## Danio rerio ddost – Dolichyl-diphosphooligosaccharide--protein glycosyltransferase 48 kDa subunit

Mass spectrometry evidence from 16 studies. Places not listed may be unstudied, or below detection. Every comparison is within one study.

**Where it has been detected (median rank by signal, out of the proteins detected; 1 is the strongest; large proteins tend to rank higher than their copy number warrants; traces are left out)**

liver; #260 of 5200 (1 study)
retina; #160 of 1300 (1 study)
brain; #170 of 800 (1 study)
larval trunk; #480 of 5700 (1 study)
larva; #250 of 1300 (3 studies, 110 to 600)
endothelial cells; #410 of 2000 (1 study)
atrium; #800 of 5300 (1 study)
embryo; #710 of 3800 (3 studies, 480 to 910)
PAC2 cells; #920 of 6400 (1 study)
sperm; #920 of 4700 (1 study)
ventricle; #960 of 5000 (1 study)
gastrointestinal tract; #1100 of 1700 (1 study)
eye; #1500 of 2700 (1 study)